# RSZ22 – Serine/arginine-rich splicing factor RSZ22 in Arabidopsis thaliana

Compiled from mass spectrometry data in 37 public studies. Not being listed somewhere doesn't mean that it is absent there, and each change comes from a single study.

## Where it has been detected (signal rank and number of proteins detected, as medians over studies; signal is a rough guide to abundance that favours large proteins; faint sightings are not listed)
- embryo — rank 170 of 1900 (1 study)
- mature pollen — rank 480 of 3700 (1 study)
- cultured cells — rank 870 of 5100 (2 studies, 780 to 960)
- root — rank 1100 of 6600 (5 studies, 770 to 3700)
- cell suspension culture — rank 1100 of 4800 (1 study)
- shoot — rank 1600 of 5200 (4 studies, 1000 to 2200)
- seedling — rank 1600 of 4300 (10 studies, middle half 1400 to 2000)
- seed — rank 2400 of 7800 (1 study)
- whole plant — rank 2200 of 6500 (3 studies, 1400 to 2400)
- leaf — rank 1800 of 3800 (2 studies, 1500 to 2200)
- leaf epidermis — rank 2200 of 3700 (1 study)
- leaf epidermis (Arabidopsis thaliana with Fusarium graminearum) — rank 2200 of 3600 (1 study)

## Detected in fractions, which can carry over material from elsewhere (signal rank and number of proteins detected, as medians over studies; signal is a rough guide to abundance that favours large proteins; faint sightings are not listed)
- leaf, thylakoid membranes — rank 190 of 2000 (1 study)
- inflorescence, nuclei-enriched extract — rank 800 of 3200 (1 study)
- cell suspension culture, soluble fraction — rank 1700 of 6000 (1 study)

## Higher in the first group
- cold (5 °C, 7 days) in the dark vs 20 °C at standard light, both with dexamethasone, in leaves of hydroponically grown Arabidopsis thaliana plants carrying dexamethasone-inducible HvCKX2 (DEX:CKX): 4.9-fold
- pNHP1 line vs wild type, in leaves of 28-day-old Arabidopsis thaliana plants: quantified only in pNHP1 (n=3)
- 150 mM NaCl for 2 days vs untreated, in Col-0, in seedlings of Arabidopsis thaliana Col-0: 5.8-fold (n=3)
- proUBQ10::sfGFP-MfnG (OMY-producing) vs wild type, in shoots of 14-day-old Arabidopsis thaliana seedlings grown on MS Gelzan plates: 1.9-fold (n=3)

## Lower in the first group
- nitrogen starvation vs control with nitrogen, in Arabidopsis thaliana Col-0 plants: 2.5-fold (n=4)
- nitrogen starvation vs control with nitrogen, in atg5 knockout, in Arabidopsis thaliana plants: 1.9-fold (n=4)
- nitrogen starvation vs control with nitrogen, in atg7 knockout, in Arabidopsis thaliana plants: 2.9-fold (n=4)
- nitrogen starvation vs control with nitrogen, in atg8 nine-gene mutant, in Arabidopsis thaliana plants: 2.4-fold (n=4)

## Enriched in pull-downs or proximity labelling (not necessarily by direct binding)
- YFP-RH3 pull-down vs untransformed control, Pst DC3000 hrcC- inoculated, in anti-GFP pull-downs from leaves of adult Arabidopsis thaliana plants inoculated with Pseudomonas syringae pv. tomato DC3000 hrcC-: quantified only in RH3 hrcC- (n=3)
- ACINUS-TurboID vs TurboID-YFP control, in streptavidin pull-downs from 10-day-old Arabidopsis thaliana seedlings: 5.5-fold (n=3)
- SR45-TurboID vs TurboID-YFP control, in streptavidin pull-downs from 10-day-old Arabidopsis thaliana seedlings: 4.1-fold (n=3)
- CRWN1-TurboID pull-down vs wild-type control, in streptavidin pull-downs from one-week-old Arabidopsis thaliana seedlings: 2.3-fold (n=3)
- RSB-TurboID pull-down vs YFP-TurboID control, in streptavidin pull-downs from biotin-treated Arabidopsis thaliana seedlings expressing TurboID fusions: 6-fold (n=3)
- pri-miR159a stem-loop RNA pull-down vs empty beads, in streptavidin bead pull-downs of nucleoplasmic extracts from aerial parts of 14-day-old Arabidopsis thaliana Col-0 plants: 6.3-fold (n=4)

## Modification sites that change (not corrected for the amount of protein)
- S160 and/or S162 phosphorylation (O81126): phosphate vs phosphate-starved, in Arabidopsis thaliana suspension cell cultures: 59-fold lower (n=4)